Serine/threonine-protein kinase 26 (Stk26), Mus musculus

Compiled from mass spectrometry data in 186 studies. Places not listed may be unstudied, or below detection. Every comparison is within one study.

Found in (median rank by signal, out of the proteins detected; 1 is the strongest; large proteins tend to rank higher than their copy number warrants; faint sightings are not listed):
- natural killer cells [#390 of 4600 (1 study)]
- activated splenocytes [#560 of 5000 (1 study)]
- MIN6 cells [#780 of 8300 (1 study)]
- naive CD8+ T cells [#650 of 4700 (2 studies, 560 to 730)]
- fetal liver HSPCs [#590 of 3800 (1 study)]
- blood myeloid cells [#750 of 6000 (1 study)]
- blood progenitor cells [#880 of 8300 (1 study)]
- synovial fluid cells [#590 of 3100 (1 study)]
- hematopoietic progenitor cells [#860 of 6600 (1 study)]
- bone marrow neutrophils [#710 of 4000 (3 studies, 540 to 730)]
- CD4+ T cells [#920 of 6600 (8 studies, middle half 780 to 1300)]
- Th2 cells [#970 of 7200 (2 studies, 410 to 1500)]
- AML cells [#900 of 5600 (1 study)]
- CD8+ T cells [#980 of 6500 (15 studies, middle half 740 to 1400)]
- Hoxb8-derived neutrophils [#770 of 3900 (1 study)]
- γδT17 cells [#1000 of 6100 (1 study)]
- T-cell blasts [#840 of 4100 (1 study)]
- hematopoietic stem cells [#540 of 1500 (3 studies, 340 to 1100)]
- Hoxb8 progenitor cells [#960 of 4800 (1 study)]
- pelvis [#1100 of 6100 (1 study)]
- sublingual gland [#910 of 3900 (1 study)]
- femur [#1200 of 6200 (1 study)]
- monocytic MDSCs [#640 of 1900 (1 study)]
- preMegE bone marrow progenitors [#970 of 4200 (1 study)]
- submandibular gland [#930 of 3900 (1 study)]
- spleen T cells [#880 of 3300 (1 study)]
- cortical thymic epithelial cells [#840 of 2900 (1 study)]
- bone marrow monocytes [#1000 of 4100 (1 study)]
- Hoxb8-FL cells [#810 of 2600 (1 study)]
- blood basophils [#970 of 3700 (1 study)]
- forearm bone [#1300 of 6400 (1 study)]
- cytotoxic T cells [#1400 of 6600 (5 studies, 920 to 1400)]
- glomeruli [#1700 of 9700 (1 study)]
- lung neutrophils [#1100 of 4000 (2 studies, 440 to 1700)]
- pancreatic islets [#1400 of 5900 (5 studies, 690 to 2500)]
- preCFU-E bone marrow progenitors [#1200 of 4400 (1 study)]
- Ba/F3 cells [#1300 of 4900 (3 studies, 800 to 2200)]
- LSK hematopoietic stem and progenitor cells [#720 of 1500 (1 study)]
- T cells [#1300 of 5100 (4 studies, 990 to 1800)]
- B cells [#1500 of 6000 (3 studies, 1300 to 1800)]
- thymus [#1700 of 7800 (3 studies, 1100 to 2200)]
- Th17 cells [#1100 of 3100 (1 study)]
- lung fibroblasts [#1700 of 7100 (1 study)]
- lineage-negative bone marrow cells [#1300 of 4000 (1 study)]
- lymph node T cells [#1800 of 7000 (1 study)]
- glomerulus [#1500 of 5100 (4 studies, 1300 to 3000)]
- bone marrow [#1800 of 6200 (3 studies, 1500 to 2200)]
- splenic CD4+ T cells [#990 of 1700 (1 study)]
- calvaria [#1600 of 4600 (1 study)]
- naive CD4+ T cells [#1400 of 3500 (4 studies, 440 to 3000)]
- neuroblastoma tumor [#2300 of 8200 (2 studies, 1500 to 3100)]
- spleen B cells [#2000 of 5900 (2 studies, 1900 to 2000)]
- bone marrow inflammatory monocytes [#2100 of 6700 (1 study)]
- bone marrow pro/pre-B cells [#1700 of 4200 (1 study)]
- activated B cells [#2300 of 7800 (2 studies, 2100 to 2500)]
- pre-B cells [#1500 of 3000 (2 studies)]
- spleen [#2300 of 7000 (10 studies, middle half 1800 to 2800)]
- granulosa cells [#1600 of 3200 (1 study)]
- leukemia stem cells [#2200 of 6100 (2 studies, 520 to 3900)]
- podocytes [#1700 of 3500 (1 study)]
- aorta [#1900 of 4000 (2 studies, 1600 to 2200)]
- cortex [#2500 of 6700 (1 study)]
- striatum [#2500 of 6100 (6 studies, 1400 to 3200)]
- peritoneal mast cells [#2300 of 4700 (1 study)]
- thoracic aorta [#3000 of 7900 (1 study)]
- marginal zone B cells [#2300 of 4900 (1 study)]
- splenic marginal zone B cells [#2300 of 4900 (1 study)]
- nucleus pulposus [#2200 of 4300 (1 study)]
- peritoneal exudate cells [#2300 of 4700 (1 study)]
- posterior presomitic mesoderm [#3000 of 7400 (1 study)]
- hippocampus [#2800 of 6600 (3 studies, 2000 to 3900)]
- cortical GFP-negative cells [#2400 of 4700 (1 study)]
- embryo head [#3100 of 7400 (1 study)]
- paw skin [#3000 of 6900 (2 studies, 2700 to 3200)]
- anterior presomitic mesoderm [#3100 of 7500 (1 study)]
- kidney glomerulus [#3400 of 8800 (1 study)]
- neural stem cells [#2000 of 3100 (1 study)]
- alveolar type 2 cells [#2200 of 3700 (1 study)]
- embryo [#2900 of 5700 (1 study)]
- microglia [#3000 of 6100 (4 studies, 2900 to 5100)]
- somites [#3400 of 7500 (1 study)]
- embryonic stem cells [#2800 of 4900 (9 studies, middle half 2200 to 3500)]
- stomach [#3500 of 7700 (3 studies, 2300 to 4200)]
- colon (Mus musculus with Citrobacter rodentium) [#2800 of 4700 (1 study)]
- gastruloids [#3100 of 5500 (1 study)]
- Hoxb8-derived macrophages [#2700 of 4300 (1 study)]
- head [#3300 of 5800 (1 study)]
- mammary xenograft tumor (Homo sapiens with Mus musculus) [#4000 of 8300 (1 study)]
- liver [#3500 of 6500 (5 studies, 3100 to 5800)]
- gastric epithelial cells [#2900 of 4400 (1 study)]
- peritoneal macrophages [#3600 of 6800 (1 study)]
- colon [#4300 of 9400 (2 studies, 4200 to 4400)]
- activated CD4+ T cells [#3000 of 4400 (1 study)]
- bone marrow-derived macrophages [#3600 of 6400 (4 studies, 1200 to 4400)]
- right atrium [#3400 of 5500 (1 study)]
- preosteoclasts [#3400 of 5600 (1 study)]
- left atrium [#3400 of 5500 (1 study)]
- lung [#4200 of 7400 (8 studies, middle half 3800 to 5000)]
- kidney [#4200 of 7400 (3 studies, 4200 to 4300)]
- pancreas [#4300 of 7400 (2 studies, 3500 to 5000)]
- spinal cord macrophages [#4600 of 8400 (1 study)]
- pluripotent stem cells [#4400 of 7000 (1 study)]
- cardiac outflow tract [#4200 of 6200 (1 study)]
- NIH-3T3 cells [#4400 of 6800 (1 study)]
- colon epithelium (Mus musculus with Citrobacter rodentium) [#4300 of 6300 (1 study)]
- brain [#4700 of 7600 (4 studies, 3800 to 6400)]
- prefrontal cortex [#4400 of 6400 (1 study)]
- ovary [#5000 of 7900 (1 study)]

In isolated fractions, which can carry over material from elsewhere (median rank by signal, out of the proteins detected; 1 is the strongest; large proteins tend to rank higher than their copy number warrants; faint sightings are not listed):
- T-cell blasts, T-cell immunological synaptosomes [#240 of 3300 (1 study)]
- cytotoxic T cells, extracellular vesicles [#390 of 1500 (1 study)]
- T-cell blasts, exosomes [#590 of 3100 (1 study)]
- bone marrow, cytoplasm [#930 of 7300 (1 study)]
- bone marrow neutrophils, neutrophil extracellular traps [#800 of 4600 (1 study)]
- bone marrow neutrophils, neutrophil extracellular traps (Mus musculus with SFTS virus) [#1000 of 4200 (1 study)]
- striatum, synaptosomes [#1600 of 7800 (1 study)]
- bone marrow, membranes [#1900 of 8500 (1 study)]

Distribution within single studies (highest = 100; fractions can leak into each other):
- podocytes 100
- thymus 100, spleen 46
- bone marrow 100, stomach 58, lung 48, large intestine 47, down to gonadal adipose tissue 36
- paw skin 100, dorsal spinal cord 16

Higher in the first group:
- TLR9 ligand added vs none, in wild-type B cells stimulated with anti-IgM and anti-CD40 [splenic CD23+ B cells from mice, purified and stimulated in vitro]: 1.4x (n=4)
- TLR9 ligand added vs none, in Rock1 knockout B cells stimulated with anti-IgM and anti-CD40 [splenic CD23+ B cells from mice, purified and stimulated in vitro]: 1.6x (n=4)
- DSS colitis day 10 vs healthy [decellularized extracellular matrix of colon from mice]: 1.5x (n=5)
- 72 h of epiblast-like cell induction vs untreated [mouse embryonic stem cells (E14TG2a) differentiated towards epiblast-like cells]: 2.8x (n=4)
- day 4 neutrophils vs day 0 progenitors, control cells [neutrophils differentiated from mouse Hoxb8 cells for 4 days vs mouse Hoxb8 cell-derived progenitors, before differentiation]: 1.5x (n=3)
- Slc6a6 (TauT) knockout vs wild type [Lin-negative leukemia stem cells sorted from spleens of leukemic mice]: 2.6x (n=5)
- Apc/Smad4 intestinal cancer cachexia vs wild-type littermates, females [liver of C57BL/6N-background mice]: 1.3x (n=2)
- monocytic MDSC vs TAM [purified monocytic myeloid-derived suppressor cells differentiated ex vivo from bone marrow of C57BL/6 mice vs ex vivo differentiated bone marrow-derived myeloid cells of C57BL/6 mice cultured in B16F0-MCSF conditioned medium]: 2.8x (n=3)
- Maea conditional knockout (Vav1-Cre) vs wild type [sorted blood reticulocytes of mice]: 1.7x (n=2)
- 14-week-old vs 4-week-old females [sciatic nerve of C57BL/6J mice]: 1.6x (n=3)

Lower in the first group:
- LPS + IL-4 stimulation vs naive [primary B cells from mouse lymph nodes, activated in culture]: 1.9x (n=3)
- activated vs naive [primary B cells from mouse lymph nodes]: 1.5x (n=3)
- LPS and IL-4 (24 h) vs naive [CD19+ B cells sorted from lymph nodes of adult C57BL/6 mice]: 1.6x (n=3)
- anti-CD40 + IL-4 (40 h) vs naive [B cells purified from lymph nodes of adult C57BL/6 mice]: 2.5x (n=3)
- anti-IgM (40 h) vs naive [B cells purified from lymph nodes of adult C57BL/6 mice]: 1.7x (n=3)
- anti-IgM + anti-CD40 (40 h) vs naive [B cells purified from lymph nodes of adult C57BL/6 mice]: 2x (n=3)
- anti-IgM + anti-CD40 + IL-4 (40 h) vs naive [B cells purified from lymph nodes of adult C57BL/6 mice]: 2.3x (n=3)
- anti-IgM + IL-4 (40 h) vs naive [B cells purified from lymph nodes of adult C57BL/6 mice]: 2.5x (n=3)
- Compound 27 Elovl1 inhibitor (5 days) vs vehicle [cytoplasmic fraction of bone marrow cells from INR leukemic mice co-cultured with bone marrow endothelial cells]: 1.6x (n=3)
- Compound 27 Elovl1 inhibitor (7 days) vs vehicle [membrane fraction of bone marrow cells from INR leukemic mice co-cultured with bone marrow endothelial cells]: 1.8x (n=3)
- leukemia with heterozygous mutant IL7R vs control pro/pre-B cells [sorted CD45-intermediate B220-intermediate IgM-negative pro- and pre-B cell precursors from bone marrow of mice]: 3.9x (n=3)
- leukemia with homozygous mutant IL7R vs control pro/pre-B cells [sorted CD45-intermediate B220-intermediate IgM-negative pro- and pre-B cell precursors from bone marrow of mice]: 2.4x (n=3)
- CD3/CD28 stimulation for 48 h vs not stimulated, Foxk1 knockout [CD8+ T cells from wild-type mice]: 2.6x (n=4)
- wild-type C. rodentium-attached cells (6 dpi) vs uninfected [EpCAM+ colonic epithelial cells sorted from distal colon of C57BL/6 mice]: 2.1x (n=3)
- CRM12 C. rodentium-attached cells (6 dpi) vs uninfected [EpCAM+ colonic epithelial cells sorted from distal colon of C57BL/6 mice]: 1.7x (n=3)
- 120 h vs 0 h [mouse embryonic stem cell-derived gastruloids]: 1.5x (n=3)
- wild-type Citrobacter rodentium infection vs uninfected [intestinal epithelial cells isolated from the colon of mice]: 1.6x (n=2)
- 4 weeks vs 1 week of age [kidney of C57BL/6J mice]: 1.8x (n=10)
- 4 weeks vs 1 week of age [liver of C57BL/6J mice]: quantified only in 1 week (n=10)
- IL-4 vs untreated [cultured primary mouse mast cells]: 1.6x (n=4)
- IgE and IL-4 vs untreated [cultured primary mouse mast cells]: 2.5x (n=4)
- IgE, IL-4 and IL-33 vs untreated [cultured primary mouse mast cells]: 2.4x (n=4)
- APP NL-G-F knock-in vs wild type, 12 months old [CD11b-positive microglia isolated from cerebrum of mice]: 1.8x (n=3)

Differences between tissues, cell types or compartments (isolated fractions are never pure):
- GFP-positive interneurons vs GFP-negative cells, both sham [Mus musculus]: quantified only in GFP- sham (n=6)
- RFP-positive vs reporter-negative cells [FACS-sorted cells from mouse embryonic stem cell-derived gastruloids]: 4x higher (n=3)
- lung vs liver, ZT7 [Mus musculus nuclear extract]: quantified only in Lung ZT7 (n=3)
- pDC vs cDC1 [Mus musculus]: 3.1x higher (n=4)
- pDC vs cDC2 [Mus musculus]: 2.3x higher (n=4)
- podocytes vs endothelial cells [Mus musculus]: quantified only in podocyte (n=5)
- TIS vs parental cell lysate [Mus musculus T-cell blasts]: 8.3x higher (n=3)
- exosomes vs parental cell lysate [Mus musculus T-cell blasts]: 3.2x higher (n=3)
- TIS vs parental cell lysate [Mus musculus T-cell blasts]: 4.8x higher (n=3)
- exosomes vs parental cell lysate [Mus musculus T-cell blasts]: 2.5x higher (n=3)
- thymus vs spleen [Mus musculus]: 1.8x higher (n=3)

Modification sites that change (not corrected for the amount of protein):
- S304 phosphorylation (Q99JT2): quizartinib (24 h) vs untreated [mouse Ba/F3 cells expressing FLT3-ITD with the insertion in the juxtamembrane domain]: 4.2x higher (n=4)
- S4 phosphorylation (Q9P289): 4OHT induction of cRAF-ErT2 (2 h) vs non-induced, both with DMSO [Erk1-knockout, Erk2-null mouse embryonic stem cells expressing analogue-sensitive Erk2 Q103A and inducible cRAF-ErT2]: 1.7x higher (n=3)